# RTN4R (Reticulon-4 receptor), Homo sapiens [Q9BZR6]

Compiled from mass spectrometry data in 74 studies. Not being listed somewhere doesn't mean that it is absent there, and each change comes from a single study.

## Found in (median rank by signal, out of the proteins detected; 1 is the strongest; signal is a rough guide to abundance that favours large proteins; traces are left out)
- cerebrospinal fluid | no. 320 of 780 (23 studies, middle half 270 to 380)
- urine | no. 1200 of 2000 (3 studies, 860 to 1500)
- cerebellum | no. 2000 of 3500 (2 studies)
- hippocampus | no. 2600 of 4200 (1 study)
- cerebral cortex | no. 3300 of 6100 (2 studies, 2800 to 3700)
- white matter | no. 3500 of 6900 (1 study)
- cortical organoids | no. 3600 of 6100 (1 study)
- prefrontal cortex | no. 4300 of 8500 (1 study)
- perirhinal cortex | no. 3300 of 4900 (1 study)
- cerebral organoids | no. 4200 of 7800 (1 study)
- Merkel cell carcinoma xenograft tumor (Homo sapiens with Mus musculus) | no. 5300 of 11000 (1 study)
- HEK293 cells | no. 5000 of 9100 (2 studies, 3200 to 6900)
- iPSC-derived neural cells | no. 5500 of 8300 (1 study)
- KYSE-270 cells | no. 5600 of 8300 (1 study)
- induced pluripotent stem cells | no. 6600 of 9600 (1 study)

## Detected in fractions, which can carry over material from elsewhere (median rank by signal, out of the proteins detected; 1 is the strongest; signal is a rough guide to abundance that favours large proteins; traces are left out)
- REH cells, cell surface | no. 86 of 2300 (1 study)
- BJAB cells, cell surface | no. 180 of 940 (1 study)
- cerebrospinal fluid, bead-enriched fraction | no. 200 of 880 (1 study)
- cerebrospinal fluid, extracellular vesicles | no. 260 of 1300 (1 study)
- MIA PaCa-2 cells, culture medium | no. 240 of 1100 (1 study)
- PANC-1 cells, culture medium | no. 340 of 1200 (1 study)
- N/TERT keratinocytes, cell surface | no. 530 of 2800 (1 study)
- colorectal cancer organoids, culture medium | no. 610 of 3700 (1 study)
- HF-TERT fibroblasts, cell surface (Homo sapiens with human cytomegalovirus) | no. 460 of 1700 (1 study)
- MDA-MB-468 cells, culture medium | no. 550 of 2400 (1 study)
- RS4;11 cells, cell surface | no. 580 of 2400 (1 study)
- LS1034 cells, culture medium | no. 1700 of 5700 (1 study)

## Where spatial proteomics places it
- plasma membrane | HEK293 cells, iNeurons

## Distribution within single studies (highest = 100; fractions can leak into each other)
- bone cancer cell lines 100, biliary tract cancer cell lines 78, endometrium cancer cell lines 50, esophagus cancer cell lines 41, down to haematopoietic and lymphoid cancer cell lines 13
- HCC70 cells 100, HCC1187 cells 76, HCC1954 cells 70, LCC2 cells 65, down to BT-549 cells 28
- HCC38 cells 100, HCC1143 cells 99, CAL-51 cells 56, MDA-MB-157 cells 54, down to HCC1419 cells 39
- REH cells cell surface 100, RS4;11 cells cell surface 1, TOM-1 cells cell surface 1, BV-173 cells cell surface 1, down to SUP-B15 cells cell surface 1
- NALL-1 cells 100, ALL-PO cells 99, RCH-ACV cells 88, REH cells 82, down to COG-LL-356h cells 12
- NCI-H1975 cells culture medium 100, NCI-H1437 cells culture medium 72, NCI-H23 cells culture medium 22

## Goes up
- day 25 vs day 0 of differentiation — human cerebral organoids derived from stem cells — 2.2× (n=4)
- day 43 vs day 0 of differentiation — human cerebral organoids derived from stem cells — 3.4× (n=4)
- day 70 vs day 0 of differentiation — human cerebral organoids derived from stem cells — 3× (n=4)
- day 120 vs day 0 of differentiation — human cerebral organoids derived from stem cells — 2.8× (n=4)
- cortical organoids (IDMA medium) vs undifferentiated iPSCs — 10-week cortical organoids differentiated from human induced pluripotent stem cells vs human induced pluripotent stem cells (UCLiOO017-A-1 line) — 16× (n=3)
- Torin plus ATR inhibitor vs Torin alone — cultured human cells (FamC set) — 1.3× (n=4)
- Torin plus ATR inhibitor vs Torin alone — cultured human cells (FamB set) — 1.4× (n=4)
- 14 days of differentiation (PBS) vs undifferentiated — human neural stem cells differentiated in culture for 14 days vs human neural stem cells in culture — 3.2× (n=3)
- chronic heat stress 39 °C for 4 days vs 37 °C, wild type — human HEK293T cells — 2× (n=3)
- LYN knockout vs wild type — secreted proteins in serum-free conditioned medium of human HS-5 bone marrow stromal cells — quantified only in LYN KO (n=3)
- day 28 of neuronal differentiation vs undifferentiated iPSCs — human KOLF2.1J iPSCs differentiated into neurons in culture — 1.7× (n=5)
- 500 nM brequinar (7 days) vs DMSO — human PaTu-8902 pancreatic cancer cells — 1.5× (n=3)
- 5 uM brequinar (24 h) vs DMSO — human PaTu-8988T pancreatic cancer cells — 1.6× (n=3)

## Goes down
- 0.1% blood spike-in vs no blood — cerebrospinal fluid from human donors — 3.8× (n=4)
- spinal muscular atrophy under nusinersen (T4) vs control — cerebrospinal fluid of children and adolescents — 1.7× (n=13)
- embryoid body differentiation vs undifferentiated stem cells — embryoid bodies differentiated from human HS980 embryonic stem cells vs human HS980 embryonic stem cells — 1.5× (n=3)
- hypoxia (1% O2, 1 week) vs normoxia (21% O2) — human HEK293 wild-type cells — 1.9× (n=3)
- doxycycline-induced SPG7 E409Q vs uninduced (DMSO) — human HEK cells with inducible His-tagged SPG7 — 2.3× (n=5)
- chronic heat stress 39 °C for 1 day vs 37 °C, Hsp90α knockout — human HEK293T cells — 2× (n=3)
- chronic heat stress 39 °C for 4 days vs 37 °C, Hsp90α knockout — human HEK293T cells — 1.7× (n=3)
- PHD2 and GSTP1 double knockout vs control — human HT29 colorectal cancer cells — 1.6× (n=3)
- CL1-5 cell line vs CL1-0 cell line — membrane proteins from human lung adenocarcinoma cell lines — quantified only in CL1-0 (n=3)
- TGF-β1 vs untreated — conditioned medium of human LX-2 hepatic stellate cell line — 1.9× (n=4)
- MMP15 siRNA vs control siRNA — conditioned medium of human MIA PaCa-2 cells — 1.5× (n=3)
- compound T (48 h) vs DMSO — human NCI-H660 cells — quantified only in H660 DMSO (n=3)
- 5 uM brequinar (7 days) vs DMSO — human PaTu-8902 pancreatic cancer cells — 1.4× (n=3)
- fragile X syndrome vs control — neurons differentiated from human pluripotent stem cells — 2.4× (n=4)

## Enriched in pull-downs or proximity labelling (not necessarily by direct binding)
- biotinylated glycoproteins vs non-biotinylated background, TECPR2 mutant cells — cell surface of human 293T cells — 43× (n=4)
- surface-biotinylated capture vs control capture, hypoxia — streptavidin pull-downs from patient-derived glioblastoma culture U3017MG — quantified only in Surface hypoxia (n=3)

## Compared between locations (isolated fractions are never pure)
- nucleus vs cytosol, resting cells — Homo sapiens CD4+ T cells — 4.5× higher (n=3)
- isolated cerebral vessels vs bulk cortical tissue — cortical brain tissue of healthy adult humans — 3.4× lower (n=4)
- extracellular vesicles vs input CSF — Homo sapiens cerebrospinal fluid — 2.6× lower (n=2, technical repeats)